## Proteins in small extracellular vesicles from mock-infected human JEG-3 choriocarcinoma cells [1-203 of 1627]

JEG-3 is a human choriocarcinoma line used as a model of placental trophoblast. The cells were mock-infected and kept in serum-free medium, and small extracellular vesicles were isolated from the conditioned medium 48 hours later with a commercial precipitation and column kit. These vesicles are the uninfected baseline for a study of how Zika virus changes trophoblast vesicle cargo.

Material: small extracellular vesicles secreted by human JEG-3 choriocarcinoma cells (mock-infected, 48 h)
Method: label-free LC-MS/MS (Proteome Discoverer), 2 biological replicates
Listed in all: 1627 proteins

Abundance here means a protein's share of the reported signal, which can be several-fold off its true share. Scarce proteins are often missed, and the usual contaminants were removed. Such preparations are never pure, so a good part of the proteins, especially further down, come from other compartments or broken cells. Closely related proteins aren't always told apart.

Actin, cytoplasmic 1 (ACTB) [P60709]: 4.4%, usual location: cytoplasm and cytoskeleton; Alpha-enolase (ENO1) [P06733]: 3.5%, usual location: cytoplasm and cell membrane; Glyceraldehyde-3-phosphate dehydrogenase (GAPDH) [P04406]: 2.5%, usual location: cytoplasm and cytosol; Tubulin beta-4B chain (TUBB4B) [P68371]: 2.4%, usual location: cytoplasm and cytoskeleton; Plasma protease C1 inhibitor (SERPING1) [A0A7I2V2D2]: 2.2%; Small ribosomal subunit protein RACK1 (RACK1) [P63244]: 2.1%, usual location: cell membrane and cytoplasm; Heat shock protein HSP 90-beta (HSP90AB1) [P08238]: 1.5%, usual location: cytoplasm and melanosome; Prosaposin (PSAP) [P07602]: 1.5%, usual location: lysosome and secreted; Heat shock cognate 71 kDa protein (HSPA8) [P11142]: 1.4%, usual location: cytoplasm and melanosome; Keratin, type I cytoskeletal 19 (KRT19) [P08727]: 1.3%; Complement C3 (C3) [P01024]: 1.3%, usual location: secreted and cell surface; Complement component 1 Q subcomponent-binding protein, mitochondrial (C1QBP) [Q07021]: 1.1%, usual location: mitochondrion and nucleus; Keratin, type I cytoskeletal 18 (KRT18) [P05783]: 1.1%, usual location: nucleus and cytoplasm; Keratin, type II cytoskeletal 8 (KRT8) [P05787]: 1.1%, usual location: cytoplasm and nucleus; Heterogeneous nuclear ribonucleoprotein Q (SYNCRIP) [A0A7I2YQN2]: 1%; Fructose-bisphosphate aldolase A (ALDOA) [P04075]: 0.91%, usual location: cytoplasm and myofibril.
Plastin-2 (LCP1) [P13796]: 0.89%, usual location: cytoplasm and cytoskeleton; Staphylococcal nuclease domain-containing protein 1 (SND1) [Q7KZF4]: 0.85%, usual location: cytoplasm and nucleus; Brain acid soluble protein 1 (BASP1) [P80723]: 0.85%, usual location: cell membrane and cell projection; Fatty acid synthase (FASN) [P49327]: 0.83%, usual location: cytoplasm and melanosome; Endoplasmic reticulum chaperone BiP (HSPA5) [P11021]: 0.79%, usual location: endoplasmic reticulum and melanosome; Eukaryotic initiation factor 4A-III (EIF4A3) [P38919]: 0.78%, usual location: nucleus and cytoplasm; Apolipoprotein E (APOE) [P02649]: 0.74%, usual location: secreted and extracellular space; Protein disulfide-isomerase A3 (PDIA3) [P30101]: 0.72%, usual location: endoplasmic reticulum and melanosome; Phosphoglycerate kinase 1 (PGK1) [P00558]: 0.72%, usual location: cytoplasm and cytosol; Splicing factor 3A subunit 3 (SF3A3) [Q12874]: 0.69%, usual location: nucleus; Elongation factor 1-alpha (EEF1A1) [A0A087WVQ9]: 0.68%; Heat shock protein HSP 90-alpha (HSP90AA1) [P07900]: 0.67%, usual location: nucleus and cytoplasm; Fibronectin (FN1) [P02751]: 0.67%, usual location: secreted and extracellular space; Transketolase (TKT) [P29401]: 0.66%; L-lactate dehydrogenase (LDHB) [A0A5F9ZHM4]: 0.65%; Triosephosphate isomerase (TPI1) [P60174]: 0.63%, usual location: cytoplasm.
Elongation factor 2 (EEF2) [P13639]: 0.62%, usual location: cytoplasm and nucleus; Nucleophosmin (NPM1) [A0A7I2V5S2]: 0.61%; Alpha-actinin-1 (ACTN1) [P12814]: 0.6%, usual location: cytoplasm and cytoskeleton; Latent-transforming growth factor beta-binding protein 1 (LTBP1) [Q14766]: 0.58%, usual location: secreted and extracellular space; Tubulin alpha chain (TUBA1C) [F5H5D3]: 0.56%; Laminin subunit alpha-1 (LAMA1) [P25391]: 0.55%, usual location: secreted and extracellular space; Serpin B9 (SERPINB9) [P50453]: 0.52%, usual location: cytoplasm; Ezrin (EZR) [P15311]: 0.52%, usual location: apical cell membrane and cell projection; Peroxiredoxin-1 (PRDX1) [Q06830]: 0.51%, usual location: cytoplasm and melanosome; Pyruvate kinase PKM (PKM) [P14618]: 0.51%, usual location: cytoplasm and nucleus; WD repeat-containing protein 11 (WDR11) [Q9BZH6]: 0.5%, usual location: cytoplasm and cytoskeleton; Laminin subunit beta-1 (LAMB1) [P07942]: 0.5%, usual location: secreted and extracellular space; Fibulin-1 (FBLN1) [P23142]: 0.48%, usual location: secreted and extracellular space; Histone H4 (H4C1) [P62805]: 0.48%, usual location: nucleus and chromosome; Laminin subunit gamma-1 (LAMC1) [P11047]: 0.47%, usual location: secreted and extracellular space; Heterogeneous nuclear ribonucleoproteins A2/B1 (HNRNPA2B1) [P22626]: 0.47%, usual location: nucleus and nucleoplasm.
Ras GTPase-activating-like protein IQGAP1 (IQGAP1) [P46940]: 0.45%, usual location: cell membrane and nucleus; Extracellular matrix protein 1 (ECM1) [Q16610]: 0.45%, usual location: secreted and extracellular space; Transferrin receptor protein 1 (TFRC) [P02786]: 0.45%, usual location: cell membrane and melanosome; Heat shock 70 kDa protein 1B (HSPA1B) [A0A0G2JIW1]: 0.42%; Heterogeneous nuclear ribonucleoproteins C1/C2 (HNRNPC) [B4DY08]: 0.42%; Procathepsin L (CTSL) [P07711]: 0.42%, usual location: lysosome and apical cell membrane; Protein SET (SET) [Q01105]: 0.4%, usual location: cytoplasm and cytosol; 14-3-3 protein epsilon (YWHAE) [P62258]: 0.39%, usual location: nucleus and cytoplasm; Cofilin, non-muscle isoform (CFL1) [E9PK25]: 0.38%; Proteasome subunit alpha type-6 (PSMA6) [P60900]: 0.38%, usual location: cytoplasm and nucleus; Nucleolin (NCL) [P19338]: 0.38%, usual location: nucleus and nucleolus; Endoplasmin (HSP90B1) [A0A7P0TAE1]: 0.37%; Nucleoside diphosphate kinase (NME1-NME2) [Q32Q12]: 0.37%; Serine/threonine-protein phosphatase 4 regulatory subunit 3A (PPP4R3A) [Q6IN85]: 0.36%, usual location: cytoplasm and cytoskeleton; Calsyntenin-1 (CLSTN1) [O94985]: 0.36%, usual location: postsynaptic cell membrane and endoplasmic reticulum; Protein disulfide-isomerase (P4HB) [A0A7P0TA35]: 0.35%.
Peptidyl-prolyl cis-trans isomerase A (PPIA) [P62937]: 0.35%, usual location: cytoplasm and secreted; Proliferating cell nuclear antigen (PCNA) [P12004]: 0.34%, usual location: nucleus; Hexokinase-2 (HK2) [P52789]: 0.34%, usual location: mitochondrion and cytoplasm; Actin-depolymerizing factor (GSN) [A0A0A0MT01]: 0.33%; Talin-1 (TLN1) [Q9Y490]: 0.31%, usual location: cell projection and ruffle membrane; Transitional endoplasmic reticulum ATPase (VCP) [P55072]: 0.31%, usual location: cytoplasm and cytosol; Cathepsin L2 (CTSV) [O60911]: 0.31%, usual location: lysosome; Prolow-density lipoprotein receptor-related protein 1 (LRP1) [Q07954]: 0.31%, usual location: cell membrane and membrane; Alpha-actinin-4 (ACTN4) [O43707]: 0.3%, usual location: nucleus and cytoplasm; Cadherin-1 (CDH1) [P12830]: 0.3%, usual location: cell junction and adherens junction; Filamin-B (FLNB) [O75369]: 0.3%, usual location: cytoplasm and cell cortex; Nucleobindin-1 (NUCB1) [Q02818]: 0.3%, usual location: Golgi and cytoplasm; Amyloid beta precursor like protein 2 (APLP2) [Q06481]: 0.29%, usual location: cell membrane and nucleus; Tyrosine-protein phosphatase non-receptor type 11 (PTPN11) [Q06124]: 0.29%, usual location: cytoplasm and nucleus; Heat shock 70 kDa protein 4 (HSPA4) [P34932]: 0.29%, usual location: cytoplasm; Amyloid-beta precursor protein (APP) [P05067]: 0.29%, usual location: cell membrane and membrane.
Fascin (FSCN1) [Q16658]: 0.28%, usual location: cytoplasm and cytosol; Plastin-3 (PLS3) [P13797]: 0.27%, usual location: cytoplasm; Growth/differentiation factor 15 (GDF15) [Q99988]: 0.27%, usual location: secreted; Rab GDP dissociation inhibitor beta (GDI2) [P50395]: 0.27%, usual location: cytoplasm and membrane; Probable serine carboxypeptidase CPVL (CPVL) [Q9H3G5]: 0.27%; Heterogeneous nuclear ribonucleoprotein K (HNRNPK) [P61978]: 0.27%, usual location: cytoplasm and nucleus; Sulfhydryl oxidase 1 (QSOX1) [O00391]: 0.26%, usual location: Golgi and secreted; 14-3-3 protein zeta/delta (YWHAZ) [P63104]: 0.26%, usual location: cytoplasm and melanosome; Cathepsin D (CTSD) [A0A1B0GVD5]: 0.25%; Isthmin-2 (ISM2) [Q6H9L7]: 0.24%, usual location: secreted; Pigment epithelium-derived factor (SERPINF1) [P36955]: 0.24%, usual location: secreted and melanosome; ADP-ribosylation factor 3 (ARF3) [P61204]: 0.24%, usual location: Golgi and cytoplasm; Phosphoglycerate mutase 1 (PGAM1) [P18669]: 0.23%; Filamin-A (FLNA) [P21333]: 0.23%, usual location: cytoplasm and cell cortex; Stanniocalcin-2 (STC2) [O76061]: 0.22%, usual location: secreted; NEDD8-activating enzyme E1 catalytic subunit (UBA3) [Q8TBC4]: 0.22%.
Fibulin-2 (FBLN2) [P98095]: 0.22%, usual location: secreted and extracellular space; Calnexin (CANX) [A0A7P0TAE9]: 0.21%; Prelamin-A/C (LMNA) [A0A6Q8PFJ0]: 0.21%; Large ribosomal subunit protein P2 (RPLP2) [P05387]: 0.21%; Agrin (AGRN) [O00468]: 0.21%, usual location: secreted and extracellular space; Laminin subunit alpha-5 (LAMA5) [O15230]: 0.21%, usual location: secreted and extracellular space; Peroxiredoxin-6 (PRDX6) [P30041]: 0.2%, usual location: cytoplasm and lysosome; A-kinase anchor protein 13 (AKAP13) [Q12802]: 0.2%, usual location: cytoplasm and cytosol; Collagen alpha-2(IV) chain (COL4A2) [P08572]: 0.2%, usual location: secreted and extracellular space; Poly(A) polymerase alpha (PAPOLA) [P51003]: 0.2%, usual location: cytoplasm and nucleus; Dipeptidyl peptidase 1 (CTSC) [P53634]: 0.2%, usual location: lysosome; Choriogonadotropin subunit beta 3 (CGB3) [P0DN86]: 0.2%, usual location: secreted; Eukaryotic translation initiation factor 5A-1 (EIF5A) [P63241]: 0.2%, usual location: cytoplasm and nucleus; Eukaryotic initiation factor 4A-I (EIF4A1) [P60842]: 0.19%, usual location: cytoplasm and perinuclear region; Helix-destabilizing protein (HNRNPA1) [F8W6I7]: 0.19%; Cullin-associated NEDD8-dissociated protein 1 (CAND1) [Q86VP6]: 0.19%, usual location: cytoplasm and nucleus.
Protein disulfide-isomerase A6 (PDIA6) [Q15084]: 0.19%, usual location: endoplasmic reticulum and cell membrane; Hypoxia up-regulated protein 1 (HYOU1) [Q9Y4L1]: 0.19%, usual location: endoplasmic reticulum; ATP-citrate synthase (ACLY) [P53396]: 0.18%, usual location: cytoplasm and cytosol; Peroxidasin homolog (PXDN) [Q92626]: 0.18%, usual location: secreted and extracellular space; Immunoglobulin lambda-like polypeptide 5 (IGLL5) [A0A0B4J231]: 0.18%; Plectin (PLEC) [Q15149]: 0.18%, usual location: cytoplasm and cytoskeleton; Ganglioside GM2 activator (GM2A) [P17900]: 0.18%, usual location: lysosome; Apoptosis inhibitor 5 (API5) [Q9BZZ5]: 0.18%, usual location: nucleus and cytoplasm; Peptidyl-prolyl cis-trans isomerase FKBP4 (FKBP4) [Q02790]: 0.18%, usual location: cytoplasm and cytosol; Syndecan-4 (SDC4) [P31431]: 0.18%, usual location: membrane and secreted; Elongation factor 1-gamma (EEF1G) [P26641]: 0.17%; Peptidyl-prolyl cis-trans isomerase (PPIB) [A0A7P0Z497]: 0.17%; Acidic leucine-rich nuclear phosphoprotein 32 family member B (ANP32B) [Q92688]: 0.17%, usual location: nucleus and cytoplasm; Polyadenylate-binding protein 1 (PABPC1) [A0A7I2V649]: 0.17%; Chloride intracellular channel protein 3 (CLIC3) [O95833]: 0.17%, usual location: nucleus and membrane; Eukaryotic peptide chain release factor GTP-binding subunit ERF3A (GSPT1) [P15170]: 0.16%.
Aspartate aminotransferase, cytoplasmic (GOT1) [P17174]: 0.16%, usual location: cytoplasm; Aldo-keto reductase family 1 member B1 (AKR1B1) [P15121]: 0.16%, usual location: cytoplasm; 14-3-3 protein beta/alpha (YWHAB) [P31946]: 0.15%, usual location: cytoplasm and melanosome; Adenosylhomocysteinase (AHCY) [P23526]: 0.15%, usual location: cytoplasm and melanosome; Collagen alpha-1(V) chain (COL5A1) [P20908]: 0.15%, usual location: secreted and extracellular space; Phosphoribosylformylglycinamidine synthase (PFAS) [O15067]: 0.15%, usual location: cytoplasm; Complement C4-A (C4A) [A0A140TA32]: 0.15%; Catenin alpha-1 (CTNNA1) [P35221]: 0.15%, usual location: cytoplasm and cytoskeleton; Alpha-mannosidase 2 (MAN2A1) [Q16706]: 0.15%, usual location: Golgi; Protein S100-A11 (S100A11) [P31949]: 0.14%, usual location: cytoplasm and nucleus; Poly(rC)-binding protein 1 (PCBP1) [Q15365]: 0.14%, usual location: nucleus and cytoplasm; Heterogeneous nuclear ribonucleoprotein A/B (HNRNPAB) [D6RBZ0]: 0.14%; Beta-1,4-galactosyltransferase 1 (B4GALT1) [P15291]: 0.14%, usual location: Golgi and cell membrane; T-complex protein 1 subunit delta (CCT4) [P50991]: 0.14%, usual location: cytoplasm and melanosome; Aminopeptidase (NPEPPS) [E9PLK3]: 0.14%; Arsenite-resistance protein 2 (SRRT) [H7C3A1]: 0.14%.
T-complex protein 1 subunit beta (CCT2) [P78371]: 0.13%, usual location: cytoplasm; NPC intracellular cholesterol transporter 2 (NPC2) [P61916]: 0.13%, usual location: secreted and endoplasmic reticulum; GTP-binding nuclear protein Ran (RAN) [F5H018]: 0.13%; Galectin-3-binding protein (LGALS3BP) [Q08380]: 0.13%, usual location: secreted and extracellular space; Neutral alpha-glucosidase AB (GANAB) [Q14697]: 0.13%, usual location: endoplasmic reticulum and Golgi; Glycoprotein hormones alpha chain (CGA) [P01215]: 0.13%, usual location: secreted; 6-phosphogluconate dehydrogenase, decarboxylating (PGD) [P52209]: 0.13%, usual location: cytoplasm; Histone H3.3 (H3-3A) [P84243]: 0.13%, usual location: nucleus and chromosome; Vinculin (VCL) [P18206]: 0.13%, usual location: cell membrane and cell junction; Glycine--tRNA ligase (GARS1) [P41250]: 0.13%, usual location: cytoplasm and cell projection; Glucosidase 2 subunit beta (PRKCSH) [K7ELL7]: 0.13%; Histidine--tRNA ligase, cytoplasmic (HARS1) [P12081]: 0.13%, usual location: cytoplasm; Threonine--tRNA ligase 1, cytoplasmic (TARS1) [P26639]: 0.13%, usual location: cytoplasm; Stress-induced-phosphoprotein 1 (STIP1) [P31948]: 0.13%, usual location: cytoplasm and nucleus; Semaphorin-4C (SEMA4C) [Q9C0C4]: 0.13%, usual location: postsynaptic density membrane and cytoplasmic vesicle; Tubulin beta chain (TUBB) [P07437]: 0.13%, usual location: cytoplasm and cytoskeleton.
T-complex protein 1 subunit alpha (TCP1) [P17987]: 0.12%, usual location: cytoplasm and cytosol; Vesicular integral-membrane protein VIP36 (LMAN2) [Q12907]: 0.12%, usual location: endoplasmic reticulum and Golgi; Proliferation-associated protein 2G4 (PA2G4) [Q9UQ80]: 0.12%, usual location: cytoplasm and nucleus; Importin subunit beta-1 (KPNB1) [Q14974]: 0.12%, usual location: cytoplasm and nucleus; Dystroglycan 1 (DAG1) [Q14118]: 0.12%, usual location: secreted and extracellular space; Glucose-6-phosphate isomerase (GPI) [P06744]: 0.12%, usual location: cytoplasm and secreted; Fructose-bisphosphate aldolase C (ALDOC) [P09972]: 0.12%; UTP--glucose-1-phosphate uridylyltransferase (UGP2) [E7EUC7]: 0.12%; Protein disulfide-isomerase A4 (PDIA4) [P13667]: 0.12%, usual location: endoplasmic reticulum and melanosome; Coronin-1C (CORO1C) [Q9ULV4]: 0.12%, usual location: cell membrane and cell projection; Phosphatidylethanolamine-binding protein 1 (PEBP1) [P30086]: 0.12%, usual location: cytoplasm; T-complex protein 1 subunit zeta (CCT6A) [P40227]: 0.12%, usual location: cytoplasm; Purine nucleoside phosphorylase (PNP) [P00491]: 0.12%, usual location: cytoplasm; Ubiquitin-like modifier-activating enzyme 1 (UBA1) [P22314]: 0.12%, usual location: cytoplasm and mitochondrion; Spliceosome RNA helicase DDX39B (DDX39B) [Q13838]: 0.12%, usual location: nucleus and cytoplasm; UDP-glucuronic acid decarboxylase 1 (UXS1) [Q8NBZ7]: 0.11%, usual location: Golgi.
Very low-density lipoprotein receptor (VLDLR) [P98155]: 0.11%, usual location: cell membrane and membrane; Bifunctional purine biosynthesis protein ATIC (ATIC) [P31939]: 0.11%, usual location: cytoplasm and cytosol; Clusterin (CLU) [P10909]: 0.11%, usual location: secreted and cytoplasm; Cyclic GMP-AMP phosphodiesterase SMPDL3A (SMPDL3A) [Q92484]: 0.11%, usual location: secreted; Beta-2-microglobulin (B2M) [P61769]: 0.11%, usual location: secreted and cell surface; Palmitoyl-protein thioesterase 1 (PPT1) [P50897]: 0.11%, usual location: lysosome and secreted; TP53-binding protein 1 (TP53BP1) [A6NNK5]: 0.11%; Large ribosomal subunit protein uL10 (RPLP0) [P05388]: 0.11%, usual location: nucleus and cytoplasm; Transaldolase (TALDO1) [P37837]: 0.11%, usual location: nucleus and cytoplasm; Transforming growth factor beta receptor type 3 (TGFBR3) [Q03167]: 0.11%, usual location: cell membrane and secreted; F-actin-capping protein subunit alpha-1 (CAPZA1) [P52907]: 0.1%, usual location: cytoplasm and cytoskeleton; Ubiquitin-conjugating enzyme E2 L3 (UBE2L3) [P68036]: 0.1%, usual location: nucleus and cytoplasm; Transgelin-2 (TAGLN2) [P37802]: 0.1%; 14-3-3 protein theta (YWHAQ) [P27348]: 0.1%, usual location: cytoplasm; Zinc transporter ZIP10 (SLC39A10) [Q9ULF5]: 0.1%, usual location: cell membrane and apical cell membrane; Bifunctional phosphoribosylaminoimidazole carboxylase/phosphoribosylaminoimidazole succinocarboxamide synthetase (PAICS) [P22234]: 0.1%.
Ceruloplasmin (CP) [P00450]: 0.1%, usual location: secreted; Serine/threonine-protein phosphatase 4 regulatory subunit 2 (PPP4R2) [Q9NY27]: 0.1%, usual location: cytoplasm and cytoskeleton; Exportin-1 (XPO1) [O14980]: 0.1%, usual location: cytoplasm and nucleus; Calreticulin (CALR) [K7EL50]: 0.1%; Desmoglein-2 (DSG2) [Q14126]: 0.097%, usual location: cell membrane and cell junction; Exportin-2 (CSE1L) [P55060]: 0.096%, usual location: cytoplasm and nucleus; Semaphorin-7A (SEMA7A) [O75326]: 0.096%, usual location: cell membrane; Serine/threonine-protein phosphatase 2A 65 kDa regulatory subunit A alpha isoform (PPP2R1A) [P30153]: 0.095%, usual location: cytoplasm and nucleus; Parkinson disease protein 7 (PARK7) [Q99497]: 0.095%, usual location: cell membrane and cytoplasm; Coatomer subunit epsilon (COPE) [O14579]: 0.093%, usual location: cytoplasm and Golgi; Polypyrimidine tract-binding protein 1 (PTBP1) [A0A0U1RRM4]: 0.092%.

The top of the list is dominated by cytosolic proteins typical of exosome preparations: glycolytic enzymes (ENO1, GAPDH, ALDOA, PGK1, TPI1, PKM), HSP90 and HSC70 chaperones, and the epithelial keratins 8, 18 and 19 expected of trophoblast cells. Secreted and matrix proteins such as SERPING1, complement C3, APOE, fibronectin and laminin chains also rank high. Kit-based vesicle isolation is known to co-purify such soluble proteins, so the list should be read as a vesicle-enriched secretome rather than pure vesicle lumen.